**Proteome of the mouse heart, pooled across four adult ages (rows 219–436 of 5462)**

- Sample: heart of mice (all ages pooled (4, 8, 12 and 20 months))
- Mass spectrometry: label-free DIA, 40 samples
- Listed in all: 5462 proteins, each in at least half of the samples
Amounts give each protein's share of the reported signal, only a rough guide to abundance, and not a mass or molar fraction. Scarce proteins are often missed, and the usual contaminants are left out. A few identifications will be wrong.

gene	protein id	share (%)
Ndufb7	Q9CR61	0.072
Ndufa10	Q99LC3	0.072
Prdx4	O08807	0.071
Acad12	D3Z7X0	0.071
H1-0	P10922	0.071
Mpc2	Q9D023	0.071
Atp1b1	P14094	0.07
Vim	P20152	0.07
Fhl2	O70433	0.069
Ndufa1	O35683	0.069
Chchd3	Q9CRB9	0.069
Rps27a	P62983	0.068
Cox6a2	P43023	0.068
Tubb4b	P68372	0.068
Ndufb4	Q9CQC7	0.067
Gstp1	P19157	0.067
Mtnd4	P03911	0.067
Hspb6	Q5EBG6	0.066
Hsd17b10	O08756	0.066
Tf	Q921I1	0.065
Hint1	P70349	0.065
Selenbp1	P17563	0.065
Mtnd5	P03921	0.065
Pfn1	P62962	0.063
Ndufs6	P52503	0.063
Psap	Q61207	0.063
Slc25a13	Q9QXX4	0.062
Macrod1	Q922B1	0.061
Ndufa3	Q9CQ91	0.061
Ttn	A2ASS6	0.06
Myom1	Q62234	0.06
Bcat2	O35855	0.059
Phb2	O35129	0.059
Bdh1	Q80XN0	0.058
Fam162a	Q9D6U8	0.056
Arhgdia	Q99PT1	0.056
Ndufa9	Q9DC69	0.056
Pygb	Q8CI94	0.055
Phb1	P67778	0.054
Romo1	P60603	0.053
Auh	Q9JLZ3	0.053
Bsg	P18572	0.052
Nppa	P05125	0.052
Coq8a	Q60936	0.052
Lgals1	P16045	0.049
Crat	P47934	0.049
S100a1	P56565	0.048
Hspa5	P20029	0.048
Samm50	Q8BGH2	0.048
Ctsd	P18242	0.047
Cavin1	O54724	0.046
Pccb	Q99MN9	0.046
Ywhaz	P63101	0.045
Ephx2	P34914	0.045
Anxa6	P14824	0.044
Eef2	P58252	0.044
Trim72	Q1XH17	0.044
Aifm1	Q9Z0X1	0.044
Slc25a12	Q8BH59	0.043
Gsto1	O09131	0.043
Ywhag	P61982	0.043
Nup85	Q8R480	0.042
Pcca	Q91ZA3	0.042
Slc25a20	Q9Z2Z6	0.042
Hspb1	P14602	0.042
Dnm1l	Q8K1M6	0.042
Hibadh	Q99L13	0.041
Calm1/Calm2/Calm3	P0DP26	0.041
Dbi	P31786	0.041
Acss1	Q99NB1	0.041
Fkbp1a	P26883	0.041
Pfkm	P47857	0.04
Gstk1	Q9DCM2	0.04
Ddt	O35215	0.039
Cav1	P49817	0.039
Ighg2b	P01867	0.039
Aldh4a1	Q8CHT0	0.038
Cfl1	P18760	0.037
Serpina1a	P07758	0.036
Ogdhl	B2RXT3	0.036
Anxa5	P48036	0.035
Msn	P26041	0.035
Tpm3	P21107	0.035
Rab15	Q8K386	0.035
Pdhx	Q8BKZ9	0.035
Vcl	Q64727	0.034
Pgm1	Q9D0F9	0.033
Hpx	Q91X72	0.033
Ppif	Q99KR7	0.033
Vcp	Q01853	0.032
Nap1l4	Q78ZA7	0.032
C1qbp	O35658	0.032
Mtnd1	P03888	0.032
Ak2	Q9WTP6	0.031
Myl7	Q9QVP4	0.031
Hk2	O08528	0.031
Nebl	Q0II04	0.031
Atpif1	E9PV44	0.031
Scp2	P32020	0.03
Acyp2	P56375	0.03
Kyat3	Q71RI9	0.03
Smyd1	P97443	0.03
Lpl	P11152	0.03
Gsta4	P24472	0.029
Ces1d	Q8VCT4	0.029
Adprhl1	Q8BGK2	0.029
Abcb6	Q9DC29	0.029
Serpina3k	P07759	0.029
Reep5	Q60870	0.029
Cfl2	P45591	0.029
Cavin2	Q63918	0.029
Txn	P10639	0.029
Nid1	P10493	0.028
Glo1	Q9CPU0	0.028
Adipoq	Q60994	0.028
Aqp1	Q02013	0.028
Cdh13	Q9WTR5	0.028
Vwa8	Q8CC88	0.027
Mtfp1	Q9CRB8	0.027
H1-2	P15864	0.027
Hibch	Q8QZS1	0.027
Dhrs4	Q99LB2	0.027
Dbt	P53395	0.027
Timm13	P62075	0.026
Gpx4	O70325	0.026
Tomm22	Q9CPQ3	0.026
Ttr	P07309	0.026
Letm1	Q9Z2I0	0.025
Hmgb1	P63158	0.025
Apobec2	Q9WV35	0.025
Mtch2	Q791V5	0.025
Hsdl2	Q2TPA8	0.025
Ftl1	P29391	0.025
Pgam1	Q9DBJ1	0.025
Mccc2	Q3ULD5	0.025
Lamb1	P02469	0.024
Rplp1	P47955	0.024
Hnrnpa2b1	O88569	0.024
Timm8a1	Q9WVA2	0.024
Ppp2ca	P63330	0.024
Naxe	Q8K4Z3	0.024
Adss1	P28650	0.024
Flnc	Q8VHX6	0.024
Isoc2a	P85094	0.024
Esd	Q9R0P3	0.023
Ighg2c	A0A0A6YY53	0.023
Lamc1	P02468	0.023
Mtx2	O88441	0.023
Sorbs2	Q3UTJ2	0.023
Aldh5a1	Q8BWF0	0.023
Ctsb	P10605	0.023
Hint2	Q9D0S9	0.023
Uba1	Q02053	0.023
Hspg2	Q05793	0.022
H2-Q10	P01898	0.022
Glud1	P26443	0.022
Kgd4	Q9CQX8	0.022
Adk	P55264	0.022
Tuba1c	P68373	0.022
Gnb2	P62880	0.022
Maob	Q8BW75	0.022
Rplp2	P99027	0.022
Acadsb	Q9DBL1	0.022
Col6a2	Q02788	0.022
Nqo1	Q64669	0.022
Eif2b2	Q99LD9	0.021
Clybl	Q8R4N0	0.021
Tgm2	P21981	0.021
Eif5a	P63242	0.021
Fbn1	Q61554	0.021
Ppp2r1a	Q76MZ3	0.021
Chchd2	Q9D1L0	0.021
Col4a2	P08122	0.021
Rps18	P62270	0.021
Hk1	P17710	0.021
Cuta	Q9CQ89	0.021
Mapk10	Q61831	0.021
Igkc	P01837	0.021
Apool	Q78IK4	0.021
Rap1a	P62835	0.021
Col6a1	Q04857	0.02
Ppa2	Q91VM9	0.02
Pdia3	P27773	0.02
Canx	P35564	0.02
Rhoa	Q9QUI0	0.02
Mccc1	Q99MR8	0.02
Gyg1	Q9R062	0.02
Ly6c1	P0CW02	0.02
Ppp1cb	P62141	0.02
Spr	Q64105	0.02
Gdi2	Q61598	0.019
Hsd17b8	P50171	0.019
Lamb2	Q61292	0.019
Suclg2	Q9Z2I8	0.019
Cox20	Q9D7J4	0.019
Hspb8	Q9JK92	0.019
Dynll2	Q9D0M5	0.019
Ethe1	Q9DCM0	0.019
Tagln2	Q9WVA4	0.019
Calr	P14211	0.019
Grhpr	Q91Z53	0.019
Gcdh	Q60759	0.019
Gcat	O88986	0.019
Rpl30	P62889	0.019
Lmna	P48678	0.019
Cdh2	P15116	0.019
Lrpprc	Q6PB66	0.019
Glrx5	Q80Y14	0.018
Eci2	Q9WUR2	0.018
Ahsg	P29699	0.018
Cd81	P35762	0.018
Eif4a1	P60843	0.018
Rpsa	P14206	0.018
Trap1	Q9CQN1	0.018
Coq7	P97478	0.018
Micos13	Q8R404	0.018
Gpx1	P11352	0.018
Hspb7	P35385	0.018